## Pxmp2, Peroxisomal membrane protein 2 in Mus musculus [P42925]

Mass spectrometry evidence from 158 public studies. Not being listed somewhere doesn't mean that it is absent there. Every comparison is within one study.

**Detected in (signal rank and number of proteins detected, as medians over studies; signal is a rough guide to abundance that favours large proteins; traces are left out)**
- kidney tubules: #830 of 6100 (2 studies, 760 to 910)
- hepatocytes: #1200 of 5300 (4 studies, 650 to 2500)
- cardiomyocytes: #750 of 1800 (3 studies, 740 to 2700)
- skeletal muscle fibers: #770 of 1800 (1 study)
- left ventricle: #1300 of 4800 (3 studies, 800 to 1600)
- right ventricle: #1400 of 4800 (2 studies, 1200 to 1600)
- liver: #1400 of 5100 (79 studies, middle half 870 to 1800)
- primary hepatocytes: #1600 of 4900 (2 studies, 910 to 2300)
- kidney: #1900 of 5700 (21 studies, middle half 1600 to 2500)
- heart: #1700 of 4700 (16 studies, middle half 1500 to 1900)
- heart infarct border zone: #1400 of 2900 (1 study)
- soleus muscle: #2000 of 5000 (3 studies, 1100 to 2300)
- skeletal muscle: #2200 of 5900 (2 studies, 2100 to 2200)
- full-grown oocytes: #1800 of 3800 (2 studies, 1500 to 2200)
- subcutaneous adipose tissue: #2800 of 8700 (1 study)
- adipose tissue: #2500 of 6500 (1 study)
- spinal cord stem cell cultures: #2900 of 7700 (1 study)
- glomerulus: #2200 of 4200 (1 study)
- visceral adipose tissue: #3300 of 8700 (1 study)
- gonadal adipose tissue: #2900 of 6400 (1 study)
- liver-recruited macrophages: #2500 of 4600 (1 study)
- MII oocytes: #2300 of 3800 (2 studies, 1500 to 3100)
- subcutaneous white adipose tissue: #2900 of 6100 (3 studies, 2600 to 3600)
- quadriceps muscle: #2700 of 4700 (2 studies, 2300 to 3000)
- gastrocnemius muscle: #2800 of 4700 (2 studies, 2600 to 3100)
- oocytes: #2500 of 3700 (1 study)
- gonadal white adipocytes: #3700 of 7600 (1 study)
- epididymal white adipose tissue: #3400 of 6200 (3 studies, 1700 to 4000)
- brown adipose tissue: #4200 of 7000 (2 studies, 3800 to 4700)
- cortex: #4200 of 6700 (1 study)
- liver sinusoidal endothelial cells: #4100 of 6500 (1 study)
- testis: #4600 of 7800 (2 studies, 3600 to 5500)
- hippocampus: #4800 of 7600 (2 studies, 3900 to 5800)
- brain: #5800 of 11000 (1 study)
- kidney glomerulus: #5400 of 8800 (1 study)
- cerebral cortex: #5900 of 8600 (1 study)
- glomeruli: #6400 of 9700 (1 study)

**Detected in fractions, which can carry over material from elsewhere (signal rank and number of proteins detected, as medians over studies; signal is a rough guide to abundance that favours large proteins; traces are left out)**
- liver, mitochondria: #250 of 1600 (7 studies, 150 to 660)
- heart, membranes: #460 of 2700 (1 study)
- heart, mitochondria: #500 of 2000 (1 study)
- liver, cytoplasm: #1200 of 6600 (1 study)
- liver, nuclear extract: #1200 of 6500 (1 study)
- liver, membranes: #940 of 3400 (1 study)

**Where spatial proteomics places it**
- peroxisome: kidney, liver, tibialis anterior muscle

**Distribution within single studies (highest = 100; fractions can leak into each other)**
- liver 100, kidney 44, brain 12
- liver 100, kidney 55, brain 14
- liver 100, kidney 49, heart 49, gonadal adipose tissue 39, down to brain 14

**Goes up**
- Emc3 knockout vs floxed control [brown adipose tissue of mice]: 3.6× (n=3)
- fish-oil omega-3 diet vs control high-fat diet, in muscle-specific Taz knockout [gastrocnemius muscle of adult male mice]: 1.5× (n=5)
- 4 weeks vs 1 week of age [kidney of C57BL/6J mice]: 3.8× (n=10)
- NPLC0393 vs no NPLC0393, both with CCl4 [liver of male C57BL/6 mice]: 1.6× (n=3)
- postnatal day 15 vs day 10 [oocytes isolated from mouse ovaries]: 3.1× (n=6)
- 24 h 2D culture of primary hepatocytes vs whole liver [primary hepatocytes isolated from liver of adult male C57BL/6NTac mice and 2D-cultured vs liver of adult male C57BL/6NTac mice]: 2.3× (n=8)

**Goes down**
- Hpb infection (day 14) vs naive, in control mice [duodenum of adult MCPT5WT x ST2f/f littermate control mice]: 2.7× (n=4)
- Hpb infection (day 14) vs naive, in mast cell ST2 cKO mice [duodenum of adult MCPT5Cre x ST2f/f mast cell ST2 conditional knockout mice]: 2.8× (n=4)
- 8 weeks high-fat diet vs 8 weeks regular chow [epididymal visceral white adipose tissue of mice]: quantified only in chow 8 wk (n=5)
- heterozygous Chchd10 mutant knock-in vs wild type [heart tissue of mice]: 1.9× (n=4)
- AAV wild-type Rbm20 vs PBS, in wild-type mice [hearts of mice]: 1.6× (n=4)
- Rbm20-R636Q homozygous (DCM) vs wild type, both given PBS [hearts of mice]: 1.8× (n=4)
- unilateral ureteral obstruction vs sham operation [kidney of adult mice]: 6.4× (n=5)
- liver-specific Uox knockout vs control [kidney of mice with hepatocyte-specific Uox deletion and control mice]: 1.8× (n=6)
- DEN-induced tumor vs saline-treated liver [mitochondria isolated from liver of adult C3H/HeJ mice]: 2.4× (n=8)
- CCl4 vs olive oil control [liver of male C57BL/6 mice]: 1.5× (n=3)
- hepatocyte Tsc1 knockout with RagA GTP vs wild type [livers of adult female mice after 24 h fasting]: 1.6× (n=4)
- liver-specific Lonp1 knockout vs wild type [liver of mice]: 2.7× (n=3)
- 4F mini-oocytes (day 21) vs in vivo fully grown oocytes [oocyte-like cells (mini-oocytes) induced in culture from mouse embryonic stem cells vs fully grown oocytes collected from ovaries of mice]: quantified only in In vivo oocytes (n=3)
- 8F mini-oocytes (day 21) vs in vivo fully grown oocytes [oocyte-like cells (mini-oocytes) induced in culture from mouse embryonic stem cells vs fully grown oocytes collected from ovaries of mice]: quantified only in In vivo oocytes (n=3)
- Pkp2 conditional knockout vs control [right ventricle of mice]: 1.7× (n=5)

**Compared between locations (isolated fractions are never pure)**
- kidney vs liver [Mus musculus mitochondria]: 5.3× lower (n=5)
- kidney vs brain [Mus musculus]: 3.6× higher (n=2)
- kidney vs brain [Mus musculus]: 3.8× higher (n=2)
- kidney vs liver, ZT4 [Mus musculus nuclear extract]: 2.4× lower (n=3)
- liver vs heart [Mus musculus mitochondria]: 43× higher (n=5)
- liver vs brain [Mus musculus]: 8.2× higher (n=2)
- liver vs brain [Mus musculus]: 7× higher (n=2)
- lung vs liver, ZT7 [Mus musculus nuclear extract]: quantified only in Liver ZT7 (n=3)